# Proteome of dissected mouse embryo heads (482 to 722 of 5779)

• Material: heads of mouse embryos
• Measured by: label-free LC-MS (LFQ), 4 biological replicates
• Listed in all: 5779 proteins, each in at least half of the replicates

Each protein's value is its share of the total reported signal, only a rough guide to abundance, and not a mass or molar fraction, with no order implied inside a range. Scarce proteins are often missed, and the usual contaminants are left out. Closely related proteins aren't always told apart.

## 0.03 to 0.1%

• Acaca
• Actl6a
• Ahsa1
• Alyref
• Apex1
• Apob
• Atp5f1c
• Atp5pd
• Bub3
• Cat
• Cbx5
• Ckap5
• Copb1
• Cops4
• Ctnnb1
• Dcakd
• Dek
• Dnaja2
• Dpp3
• Dut
• Eif1ax
• Eif3m
• Eif4b
• Elp1
• Fau
• Glrx3
• Gnai2
• H2ac20/Hist2h2aa1
• Hcfc1
• Hdgf
• Idh1
• Igf2bp2
• Immt
• Ipo4
• Jpt2
• Kif5b
• Lig1
• Lin28a
• Macroh2a2
• Marcksl1
• Mars1
• Msh6
• Mtap
• Nars1
• Nes
• Npepps
• Nploc4
• Nsfl1c
• Nufip2
• Nup98
• Ola1
• Pafah1b1
• Park7
• Pold1
• Ppp2cb
• Ppp2r5d
• Psmb6
• Psmd12
• Rab11b/Rab11a
• Rac1/Rac2
• Rbm3
• Rdx
• Rpl34
• Rplp1
• Rps28
• Rrm2
• Sarnp
• Sars1
• Septin2
• Septin7
• Septin9
• Sf3a3
• Smc1a
• Smc3
• Smc4
• Snrpb/Snrpn
• Snu13
• Snw1
• Stmn1
• Tmpo
• U2af2
• U2surp
• Uba2
• Vps35
• Xpo5
• Yars

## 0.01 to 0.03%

• Actr2
• Actr3
• Adsl
• Ak2
• Aldh18a1
• Anxa6
• Ap2a1
• Ap2a2
• Apoa1
• Aprt
• Arcn1
• Arpc2
• Baz1b
• Bsg
• Bzw2
• Cand2
• Ccar2
• Cdc42
• Cdv3
• Ckap4
• Clic4
• Cnot1
• Copg1
• Cops3
• Cox4i1
• Csnk2a1
• Ctbp2
• Ddx18
• Ddx19a
• Ddx46
• Ddx6
• Dkc1
• Dnajc7
• Dstn
• Dynll1
• Eif1
• Eif2a
• Eif2s2
• Eif4g2
• Eif4h
• Eif5
• Eif5b
• Elp2
• Esd
• Ewsr1
• Farsb
• Fen1
• Fh
• Fkbp1a
• Fubp3
• G3bp2
• Gemin5
• Glo1
• Glud1
• Gm20425
• Got1
• Grb10
• Gstp1/Gstp2
• Gtpbp4
• H1-2
• Hadha
• Hars1
• Hmga1
• Hnrnpll
• Hnrnpr
• Hnrnpul2
• Hsd17b10
• Hsd17b12
• Hspg2
• Khdrbs1
• Krt18
• Ktn1
• Luc7l2
• Macf1
• Macroh2a1
• Map4
• Mapk1
• Mdn1
• Mta1
• Mtco2
• Mthfd1l
• Myef2
• Myg1
• Nat10
• Ncapd2
• Nme1
• Nop2
• Nt5dc2
• Nup155
• Nutf2
• Pabpn1
• Pdcd11
• Pitrm1
• Pls3
• Polr2a
• Ppat
• Ppm1g
• Ppp2r2a
• Prkcsh
• Prmt5
• Prrc2c
• Psma2
• Psmb2
• Psmb3
• Psmb7
• Psmd4
• Psmd5
• Psmd6
• Psmd7
• Psmd8
• Psph
• Ptk7
• Rab1a
• Rab2a
• Rab7a
• Rcc1
• Rpa1
• Rpl29
• Rpl36a
• Rpn2
• Rrp12
• Rtn4
• Sf1
• Shmt1
• Slc2a1
• Slc2a3
• Smarca4
• Snrpa1
• Snrpd1
• Srsf5
• Sugt1
• Supt5h
• Tagln2
• Tars1
• Tcea1
• Tcerg1
• Tfrc
• Thrap3
• Tjp1
• Tpm1
• Tra2b
• Ttll12
• Txn
• Txnl1
• U2af1
• Ube2l3
• Ubqln2
• Ubqln4
• Usp5
• Vapa
• Vcan
• Vdac3
• Wdr1
• Xpnpep1
• Zc3h7b